Title: Effect of dietary fish oil on positive-mode lipids of tumor-free rat distal colon

Rats without tumors were fed a diet with or without fish oil, a source of the omega-3 fatty acids EPA and DHA. Their distal colon lipids were compared by reversed-phase LC-MS in positive-ion mode, which mainly detects triacylglycerols, diacylglycerols and choline-containing lipids.

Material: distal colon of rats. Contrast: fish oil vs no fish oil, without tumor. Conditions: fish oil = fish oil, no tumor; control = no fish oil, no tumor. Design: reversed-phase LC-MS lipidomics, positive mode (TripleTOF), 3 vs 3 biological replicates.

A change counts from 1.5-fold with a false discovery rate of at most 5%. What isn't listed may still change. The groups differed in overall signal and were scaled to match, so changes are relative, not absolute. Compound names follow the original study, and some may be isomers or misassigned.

Of 294 compounds compared, 57 were higher and 14 lower in “fish oil” than in “control”.

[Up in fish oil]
compound	fold	replicates agreeing
TG 60:13	85-fold	3/3
PC 36:6	65-fold	3/3
TG 58:11	41-fold	3/3
TG 58:12	31-fold	3/3
TG 60:11	21-fold	3/3
TG 54:8	16-fold	3/3
TG 56:9	15-fold	3/3
TG 52:7	11-fold	3/3
TG 58:10	11-fold	3/3
TG 55:8	10-fold	3/3
TG 57:8	10-fold	3/3
DG 36:6	9.7-fold	3/3
TG 58:9	9.5-fold	3/3
DG 38:7	7.9-fold	3/3
LPE 20:5	7.2-fold	3/3
TG 55:7	6.9-fold	3/3
TG 56:8	6.6-fold	3/3
TG 57:7	6.2-fold	3/3
PC 40:10	6.2-fold	3/3
TG 54:7	6.1-fold	3/3
DG 40:7	5.9-fold	3/3
PC 44:12	5.9-fold	3/3
TG 58:8	5.9-fold	3/3
TG 55:6	5.8-fold	3/3
DG 34:6	5.3-fold	3/3
DG 40:8	5.2-fold	3/3
DG 34:5	4.4-fold	3/3
TG 57:6	4.4-fold	3/3
TG 60:10	4.3-fold	3/3
TG 52:6	4.1-fold	3/3
PC 35:5	4-fold	3/3
DG 30:4	3.9-fold	3/3
TG 53:6	3.8-fold	3/3
PC 38:9	3.8-fold	3/3
TG 56:7	3.6-fold	3/3
DG 38:6	3.5-fold	3/3
PC 37:6	3.3-fold	3/3
PC 38:8	3.2-fold	3/3
TG 60:8	3.2-fold	3/3
TG 58:7	3-fold	3/3
SM 35:2	3-fold	3/3
PE 36:5	2.9-fold	3/3
DG 31:1	2.8-fold	3/3
TG 53:5	2.7-fold	3/3
TG 60:9	2.6-fold	3/3
DG 40:6	2.6-fold	3/3
LPC 20:5	2.5-fold	3/3
LPE 22:6	2.4-fold	3/3
TG 49:3	2.3-fold	3/3
TG 49:2	2-fold	3/3
TG 51:4	1.9-fold	3/3
PC 42:10	1.9-fold	3/3
TG 49:1	1.9-fold	3/3
PE 38:6	1.9-fold	3/3
LPC 22:6	1.9-fold	3/3
PE 33:1	1.9-fold	3/3
SM 43:1	1.6-fold	3/3

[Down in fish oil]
compound	fold	replicates agreeing
PC 44:8	7.4-fold	3/3
LPC 22:4	5-fold	3/3
DG 40:4	2.9-fold	3/3
TG 46:0	2.9-fold	3/3
TG 40:0	2.8-fold	3/3
TG 54:2	2.2-fold	3/3
TG 46:1	2.2-fold	3/3
TG 42:0	2.1-fold	3/3
TG 54:4	2.1-fold	3/3
LPC 20:4	2-fold	3/3
TG 54:5	1.9-fold	3/3
TG 48:2	1.9-fold	3/3
PE 21:4	1.9-fold	3/3
TG 54:3	1.9-fold	3/3

The largest rises are in highly unsaturated triacylglycerols and diacylglycerols, such as TG 60:13, TG 58:11 and DG 36:6, and in PC 36:6. All are consistent with EPA and DHA chains that are scarce on a control diet. Arachidonate-type LPC 20:4 and DG 40:4 decrease, and glycerolipids in whole colon may partly reflect adherent fat or luminal contents.